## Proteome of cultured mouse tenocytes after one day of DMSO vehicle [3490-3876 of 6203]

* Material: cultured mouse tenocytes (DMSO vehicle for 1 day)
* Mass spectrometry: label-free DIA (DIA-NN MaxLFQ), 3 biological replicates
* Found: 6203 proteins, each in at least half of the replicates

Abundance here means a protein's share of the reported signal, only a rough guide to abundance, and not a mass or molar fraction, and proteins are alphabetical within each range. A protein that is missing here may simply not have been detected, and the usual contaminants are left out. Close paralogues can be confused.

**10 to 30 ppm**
Gene name,Protein name
Abhd10,"Palmitoyl-protein thioesterase ABHD10, mitochondrial"
Abt1,Activator of basal transcription 1
Acsf3,"Malonate--CoA ligase ACSF3, mitochondrial"
Acss2,"Acetyl-coenzyme A synthetase, cytoplasmic"
Adgrl2,Adhesion G protein-coupled receptor L2
Adprs,ADP-ribosylhydrolase ARH3
Aga,N(4)-(beta-N-acetylglucosaminyl)-L-asparaginase
Agap1,"Arf-GAP with GTPase, ANK repeat and PH domain-containing protein 1"
Agpat1,1-acyl-sn-glycerol-3-phosphate acyltransferase alpha
Akap9,A-kinase anchor protein 9
Anapc2,Anaphase-promoting complex subunit 2
Ankmy2,Ankyrin repeat and MYND domain-containing protein 2
Antxr1,Anthrax toxin receptor 1
Aox1,Aldehyde oxidase 1
Ap4b1,AP-4 complex subunit beta-1
Apbb2,Amyloid beta precursor protein binding family B member 2
Arap1,"Arf-GAP with Rho-GAP domain, ANK repeat and PH domain-containing protein 1"
Arb2a,Cotranscriptional regulator ARB2A
Arhgap10,Rho GTPase-activating protein 10
Arhgef25,Rho guanine nucleotide exchange factor 25
Arl15,ADP-ribosylation factor-like protein 15
Asap2,"Arf-GAP with SH3 domain, ANK repeat and PH domain-containing protein 2"
Ascc1,Activating signal cointegrator 1 complex subunit 1
Atg16l1,Autophagy-related protein 16-1
Atg7,Ubiquitin-like modifier-activating enzyme ATG7
Atp11a,Phospholipid-transporting ATPase IH
Atp6ap1,V-type proton ATPase subunit S1
Atpsckmt,ATP synthase subunit C lysine N-methyltransferase
Atr,Serine/threonine-protein kinase ATR
Aup1,Lipid droplet-regulating VLDL assembly factor AUP1
Babam2,BRISC and BRCA1-A complex member 2
Bag5,BAG family molecular chaperone regulator 5
Bak1,Bcl-2 homologous antagonist/killer
Banf1,Barrier-to-autointegration factor
Bcas3,BCAS3 microtubule associated cell migration factor
Bckdhb,"2-oxoisovalerate dehydrogenase subunit beta, mitochondrial"
Becn1,Beclin-1
Bod1l,Biorientation of chromosomes in cell division protein 1-like 1
Brd7,Bromodomain-containing protein 7
C1qtnf5,Complement C1q tumor necrosis factor-related protein 5
Ca13,Carbonic anhydrase 13
Ca5b,"Carbonic anhydrase 5B, mitochondrial"
Cand2,Cullin-associated NEDD8-dissociated protein 2
Cant1,Soluble calcium-activated nucleotidase 1
Cap2,Adenylyl cyclase-associated protein 2
Capn6,Calpain-6
Cavin4,Caveolae-associated protein 4
Cbl,E3 ubiquitin-protein ligase CBL
Cbr2,Carbonyl reductase [NADPH] 2
Ccdc80,Coiled-coil domain-containing protein 80
Ccdc86,Coiled-coil domain-containing protein 86
Ccdc9,Coiled-coil domain-containing protein 9
Ccnb1,G2/mitotic-specific cyclin-B1
Ccnh,Cyclin-H
Cdk17,Cyclin-dependent kinase 17
Cdk9,Cyclin-dependent kinase 9
Cebpb,CCAAT/enhancer-binding protein beta
Cep152,Centrosomal protein of 152 kDa
Cep170b,Centrosomal protein of 170 kDa protein B
Cep290,Centrosomal protein of 290 kDa
Chaf1b,Chromatin assembly factor 1 subunit B
Chd1,Chromodomain-helicase-DNA-binding protein 1
Ckap2,Cytoskeleton-associated protein 2
Clcc1,Chloride channel CLIC-like protein 1
Clmp,CXADR-like membrane protein
Cltb,Clathrin light chain B
Cnot10,CCR4-NOT transcription complex subunit 10
Cnpy4,Protein canopy homolog 4
Coasy,Bifunctional coenzyme A synthase
Cog1,Conserved oligomeric Golgi complex subunit 1
Cog8,Conserved oligomeric Golgi complex subunit 8
Crat,Carnitine O-acetyltransferase
Crnkl1,Crooked neck-like protein 1
Csf1,Macrophage colony-stimulating factor 1
Ctbs,Di-N-acetylchitobiase
Ctdnep1,CTD nuclear envelope phosphatase 1
Ctif,CBP80/20-dependent translation initiation factor
Ctsl,Procathepsin L
Cxcl14,C-X-C motif chemokine 14
Dctn6,Dynactin subunit 6
Dcun1d1,DCN1-like protein 1
Ddhd2,Triacylglycerol hydrolase DDHD2
Ddr2,Discoidin domain-containing receptor 2
Ddx10,Probable ATP-dependent RNA helicase DDX10
Ddx54,ATP-dependent RNA helicase DDX54
Decr2,"Peroxisomal 2,4-dienoyl-CoA reductase [(3E)-enoyl-CoA-producing]"
Derl1,Derlin-1
Dgcr8,Microprocessor complex subunit DGCR8
Dhcr24,Delta(24)-sterol reductase
Dhodh,"Dihydroorotate dehydrogenase (quinone), mitochondrial"
Diaph2,Protein diaphanous homolog 2
Dis3l2,DIS3-like exonuclease 2
Dkk3,Dickkopf-related protein 3
Dlg5,Disks large homolog 5
Dph5,Diphthine methyl ester synthase
Dse,Dermatan-sulfate epimerase
Dym,Dymeclin
Dynlt3,Dynein light chain Tctex-type 3
Edc3,Enhancer of mRNA-decapping protein 3
Edem3,ER degradation-enhancing alpha-mannosidase-like protein 3
Eef1akmt2,EEF1A lysine methyltransferase 2
Eef2k,Eukaryotic elongation factor 2 kinase
Eefsec,Selenocysteine-specific elongation factor
Efr3a,Protein EFR3 homolog A
Ei24,Etoposide-induced protein 2.4
Eloa,Elongin-A
Elp6,Elongator complex protein 6
Eml3,Echinoderm microtubule-associated protein-like 3
Emsy,BRCA2-interacting transcriptional repressor EMSY
Entpd5,Ectonucleoside triphosphate diphosphohydrolase 5
Ephb3,Ephrin type-B receptor 3
Epn2,Epsin-2
Erap1,Endoplasmic reticulum aminopeptidase 1
Erg28,Ergosterol biosynthetic protein 28 homolog
Exosc1,Exosome complex component CSL4
Exosc2,Exosome complex component RRP4
Ext2,Exostosin-2
Faim,Fas apoptotic inhibitory molecule 1
Fam120c,Constitutive coactivator of PPAR-gamma-like protein 2
Fam32a,Protein FAM32A
Fbxl20,F-box/LRR-repeat protein 20
Fbxo4,F-box only protein 4
Fermt3,Fermitin family homolog 3
Fitm2,Acyl-coenzyme A diphosphatase FITM2
Fosl2,Fos-related antigen 2
Foxk2,Forkhead box protein K2
Fra10ac1,Protein FRA10AC1 homolog
Frmd8,FERM domain-containing protein 8
Fuca1,Tissue alpha-L-fucosidase
Gabarap,Gamma-aminobutyric acid receptor-associated protein
Gabarapl2,Gamma-aminobutyric acid receptor-associated protein-like 2
Gadd45gip1,Large ribosomal subunit protein mL64
Galnt4,Polypeptide N-acetylgalactosaminyltransferase 4
Gcdh,"Glutaryl-CoA dehydrogenase, mitochondrial"
Gde1,Glycerophosphodiester phosphodiesterase 1
Gdpd1,Lysophospholipase D GDPD1
Gfpt2,Glutamine--fructose-6-phosphate aminotransferase [isomerizing] 2
Ggt7,Glutathione hydrolase 7
Gkap1,G kinase-anchoring protein 1
Glul,Glutamine synthetase
Gne,Bifunctional UDP-N-acetylglucosamine 2-epimerase/N-acetylmannosamine kinase
Gnl2,Nucleolar GTP-binding protein 2
Gpaa1,GPI-anchor transamidase component GPAA1
Gprin3,G protein-regulated inducer of neurite outgrowth 3
Gpx7,Glutathione peroxidase 7
Grn,Progranulin
Gstz1,Maleylacetoacetate isomerase
Gtf2e1,General transcription factor IIE subunit 1
Gtf2e2,General transcription factor IIE subunit 2
Gtf3c4,General transcription factor 3C polypeptide 4
H2-D1,"H-2 class I histocompatibility antigen, D-B alpha chain"
Hdgfl3,Hepatoma-derived growth factor-related protein 3
Helz,Probable helicase with zinc finger domain
Herc2,E3 ubiquitin-protein ligase HERC2
Hgfac,Hepatocyte growth factor activator serine protease
Homer3,Homer protein homolog 3
Hs2st1,Heparan sulfate 2-O-sulfotransferase 1
Hsd17b8,(3R)-3-hydroxyacyl-CoA dehydrogenase
Hspb7,Heat shock protein beta-7
Ifi204,Interferon-activable protein 204
Ift80,Intraflagellar transport protein 80 homolog
Igfbp4,Insulin-like growth factor-binding protein 4
Inhba,Inhibin beta A chain
Ints10,Integrator complex subunit 10
Ints11,Integrator complex subunit 11
Ints12,Integrator complex subunit 12
Ints3,Integrator complex subunit 3
Ipo8,Importin-8
Irf3,Interferon regulatory factor 3
Itga1,Integrin alpha-1
Itga6,Integrin alpha-6
Itpa,Inosine triphosphate pyrophosphatase
Itpr1,"Inositol 1,4,5-trisphosphate-gated calcium channel ITPR1"
Itsn2,Intersectin-2
Kif3a,Kinesin-like protein KIF3A
Klhl11,Kelch-like protein 11
Kri1,Protein KRI1 homolog
Lactb,"Serine beta-lactamase-like protein LACTB, mitochondrial"
Lamtor2,Ragulator complex protein LAMTOR2
Lancl2,LanC-like protein 2
Lpar1,Lysophosphatidic acid receptor 1
Lrch1,Leucine-rich repeat and calponin homology domain-containing protein 1
Lrch3,DISP complex protein LRCH3
Lrp6,Low-density lipoprotein receptor-related protein 6
Lsm8,U6 snRNA-associated Sm-like protein LSm8
Mad1l1,Mitotic spindle assembly checkpoint protein MAD1
Mak16,Protein MAK16 homolog
Map2k2,Dual specificity mitogen-activated protein kinase kinase 2
Mcm3ap,Germinal-center associated nuclear protein
Med16,Mediator of RNA polymerase II transcription subunit 16
Med17,Mediator of RNA polymerase II transcription subunit 17
Mettl16,RNA N(6)-adenosine-methyltransferase METTL16
Mlf2,Myeloid leukemia factor 2
Mmab,Corrinoid adenosyltransferase MMAB
Mras,Ras-related protein M-Ras
Mrpl13,Large ribosomal subunit protein uL13m
Mrpl14,Large ribosomal subunit protein uL14m
Mrps17,Small ribosomal subunit protein uS17m
Mrps25,Small ribosomal subunit protein mS25
Mrps31,Small ribosomal subunit protein mS31
Mrps34,Small ribosomal subunit protein mS34
Mrrf,"Ribosome-recycling factor, mitochondrial"
Mrtfb,Myocardin-related transcription factor B
Mthfd2,"Bifunctional methylenetetrahydrofolate dehydrogenase/cyclohydrolase, mitochondrial"
Mtmr2,"Phosphatidylinositol-3,5-bisphosphate 3-phosphatase MTMR2"
Mvb12a,Multivesicular body subunit 12A
Mxra7,Matrix-remodeling-associated protein 7
Myl1,"Myosin light chain 1/3, skeletal muscle isoform"
Nanp,N-acylneuraminate-9-phosphatase
Nat2,Arylamine N-acetyltransferase 2
Ndc80,Kinetochore protein NDC80 homolog
Ndrg2,Protein NDRG2
Ndufa2,NADH dehydrogenase [ubiquinone] 1 alpha subcomplex subunit 2
Ndufb7,NADH dehydrogenase [ubiquinone] 1 beta subcomplex subunit 7
Ndufb9,NADH dehydrogenase [ubiquinone] 1 beta subcomplex subunit 9
Nectin2,Nectin-2
Nelfe,Negative elongation factor E
Nfia,Nuclear factor 1 A-type
Nfib,Nuclear factor 1 B-type
Ngef,Ephexin-1
Nipbl,Nipped-B-like protein
Nipsnap1,Protein NipSnap homolog 1
Nkrf,NF-kappa-B-repressing factor
Nlrx1,NLR family member X1
Nol6,Nucleolar protein 6
Nol7,U3 small nucleolar RNA-associated protein NOL7
Nol8,Nucleolar protein 8
Nosip,Nitric oxide synthase-interacting protein
Npm3,Nucleoplasmin-3
Nudt9,"ADP-ribose pyrophosphatase, mitochondrial"
Nup188,Nucleoporin NUP188
Nup62,Nuclear pore glycoprotein p62
Ogn,Mimecan
Osbpl11,Oxysterol-binding protein-related protein 11
Osbpl2,Oxysterol-binding protein-related protein 2
P2rx4,P2X purinoceptor 4
Pacsin3,Protein kinase C and casein kinase II substrate protein 3
Pafah1b2,Platelet-activating factor acetylhydrolase IB subunit alpha2
Pcbp4,Poly(rC)-binding protein 4
Pcdhga4,Protocadherin gamma-A4
Pcm1,Pericentriolar material 1 protein
Pdcd2,Programmed cell death protein 2
Pdcd4,Programmed cell death protein 4
Pdgfra,Platelet-derived growth factor receptor alpha
Pdk1,"[Pyruvate dehydrogenase (acetyl-transferring)] kinase isozyme 1, mitochondrial"
Pdlim2,PDZ and LIM domain protein 2
Pdpk1,3-phosphoinositide-dependent protein kinase 1
Pex5,Peroxisomal targeting signal 1 receptor
Pfdn1,Prefoldin subunit 1
Phf2,Lysine-specific demethylase PHF2
Phf23,PHD finger protein 23
Pik3c3,Phosphatidylinositol 3-kinase catalytic subunit type 3
Pip4p1,"Type 1 phosphatidylinositol 4,5-bisphosphate 4-phosphatase"
Pml,Protein PML
Pola2,DNA polymerase alpha subunit B
Polb,DNA polymerase beta
Pold1,DNA polymerase delta catalytic subunit
Polr2h,"DNA-directed RNA polymerases I, II, and III subunit RPABC3"
Pomgnt1,"Protein O-linked-mannose beta-1,2-N-acetylglucosaminyltransferase 1"
Ppan,Suppressor of SWI4 1 homolog
Ppig,Peptidyl-prolyl cis-trans isomerase G
Ppil2,RING-type E3 ubiquitin-protein ligase PPIL2
Ppil4,Peptidyl-prolyl cis-trans isomerase-like 4
Ppp3cb,Serine/threonine-protein phosphatase 2B catalytic subunit beta isoform
Ppp3r1,Calcineurin subunit B type 1
Ppp6r1,Serine/threonine-protein phosphatase 6 regulatory subunit 1
Prkab1,5'-AMP-activated protein kinase subunit beta-1
Prkg1,cGMP-dependent protein kinase 1
Prp4k,Serine/threonine-protein kinase PRP4 homolog
Prpf39,Pre-mRNA-processing factor 39
Ptgfrn,Prostaglandin F2 receptor negative regulator
Pycr1,"Pyrroline-5-carboxylate reductase 1, mitochondrial"
Q8C3W1,Uncharacterized protein C1orf198 homolog
Q8C5K5,Uncharacterized protein CXorf38 homolog
Q9CYI0,Protein Njmu-R1
Qki,KH domain-containing RNA-binding protein QKI
Qrich1,Transcriptional regulator QRICH1
Qsox1,Sulfhydryl oxidase 1
Rab27b,Ras-related protein Rab-27B
Rab5if,GEL complex subunit OPTI
Rap2b,Ras-related protein Rap-2b
Rars2,"Probable arginine--tRNA ligase, mitochondrial"
Rbbp5,Retinoblastoma-binding protein 5
Rbm4,RNA-binding protein 4
Rbm42,RNA-binding protein 42
Rcl1,RNA 3'-terminal phosphate cyclase-like protein
Rfc5,Replication factor C subunit 5
Rnaseh2b,Ribonuclease H2 subunit B
Rnd3,Rho-related GTP-binding protein RhoE
Rnf14,E3 ubiquitin-protein ligase RNF14
Rnf2,E3 ubiquitin-protein ligase RING2
Rnf20,E3 ubiquitin-protein ligase BRE1A
Rnf7,RING-box protein 2
Rpl7l1,Large ribosomal subunit protein uL30-like 1
Rpp30,Ribonuclease P protein subunit p30
Rps6kb1,Ribosomal protein S6 kinase beta-1
Rptor,Regulatory-associated protein of mTOR
Rwdd4,RWD domain-containing protein 4
Rxra,Retinoic acid receptor RXR-alpha
Samd9l,Sterile alpha motif domain-containing protein 9-like
Sap30l,Histone deacetylase complex subunit SAP30L
Sar1b,Small COPII coat GTPase SAR1B
Sbf1,Myotubularin-related protein 5
Sbno1,Protein strawberry notch homolog 1
Scfd2,Sec1 family domain-containing protein 2
Sco1,"Protein SCO1 homolog, mitochondrial"
Sco2,"Protein SCO2 homolog, mitochondrial"
Serinc3,Serine incorporator 3
Serpinb2,"Plasminogen activator inhibitor 2, macrophage"
Sipa1l3,Signal-induced proliferation-associated 1-like protein 3
Slc15a4,Solute carrier family 15 member 4
Slc35f6,Solute carrier family 35 member F6
Slc39a10,Zinc transporter ZIP10
Slc44a1,Choline transporter-like protein 1
Slc4a7,Sodium bicarbonate cotransporter 3
Slc7a1,High affinity cationic amino acid transporter 1
Slc7a6os,Probable RNA polymerase II nuclear localization protein SLC7A6OS
Slfn9,Schlafen family member 9
Smap2,Stromal membrane-associated protein 2
Smc5,Structural maintenance of chromosomes protein 5
Snrnp27,U4/U6.U5 small nuclear ribonucleoprotein 27 kDa protein
Snrpg,Small nuclear ribonucleoprotein G
Snx15,Sorting nexin-15
Spast,Spastin
Spryd7,SPRY domain-containing protein 7
Stard3nl,STARD3 N-terminal-like protein
Stbd1,Starch-binding domain-containing protein 1
Steap1,STEAP1 protein
Stim2,Stromal interaction molecule 2
Stx17,Syntaxin-17
Stx18,Syntaxin-18
Stx6,Syntaxin-6
Sugp1,SURP and G-patch domain-containing protein 1
Sun1,SUN domain-containing protein 1
Syap1,Synapse-associated protein 1
Taok3,Serine/threonine-protein kinase TAO3
Tbc1d1,TBC1 domain family member 1
Tbk1,Serine/threonine-protein kinase TBK1
Tfdp1,Transcription factor Dp-1
Tfip11,Tuftelin-interacting protein 11
Thg1l,Probable tRNA(His) guanylyltransferase
Thoc5,THO complex subunit 5 homolog
Tm7sf3,Transmembrane 7 superfamily member 3
Tmem104,Transmembrane protein 104
Tmem168,Transmembrane protein 168
Tmem19,Transmembrane protein 19
Tmem209,Transmembrane protein 209
Tmem237,Transmembrane protein 237
Tmem59,Transmembrane protein 59
Tmem70,"Transmembrane protein 70, mitochondrial"
Tmlhe,"Trimethyllysine dioxygenase, mitochondrial"
Tnfrsf10b,Tumor necrosis factor receptor superfamily member 10B
Trappc13,Trafficking protein particle complex subunit 13
Trim2,Tripartite motif-containing protein 2
Trim56,E3 ubiquitin-protein ligase TRIM56
Trip4,Activating signal cointegrator 1
Trmt6,tRNA (adenine(58)-N(1))-methyltransferase non-catalytic subunit TRM6
Trrap,Transformation/transcription domain-associated protein
Ttyh3,Protein tweety homolog 3
Tubgcp3,Gamma-tubulin complex component 3
Ube2j1,Ubiquitin-conjugating enzyme E2 J1
Ubl5,Ubiquitin-like protein 5
Uchl3,Ubiquitin carboxyl-terminal hydrolase isozyme L3
Uevld,Ubiquitin-conjugating enzyme E2 variant 3
Unc5b,Netrin receptor UNC5B
Urb1,Nucleolar pre-ribosomal-associated protein 1
Usp16,Ubiquitin carboxyl-terminal hydrolase 16
Uvrag,UV radiation resistance-associated protein
Vars2,"Valine--tRNA ligase, mitochondrial"
Vcpip1,Deubiquitinating protein VCPIP1
Virma,Protein virilizer homolog
Vps18,Vacuolar protein sorting-associated protein 18 homolog
Vps33a,Vacuolar protein sorting-associated protein 33A
Vps50,Syndetin
Vps53,Vacuolar protein sorting-associated protein 53 homolog
Wbp2,WW domain-binding protein 2
Wdr33,pre-mRNA 3' end processing protein WDR33
Wdr4,tRNA (guanine-N(7)-)-methyltransferase non-catalytic subunit WDR4
Wrnip1,ATPase WRNIP1
Wwc2,Protein WWC2
Xpo4,Exportin-4
Yars2,"Tyrosine--tRNA ligase, mitochondrial"
Zc3hav1,Zinc finger CCCH-type antiviral protein 1
Zcchc24,Zinc finger CCHC domain-containing protein 24
Zmym2,Zinc finger MYM-type protein 2
Znf512,Zinc finger protein 512
Znf593,Zinc finger protein 593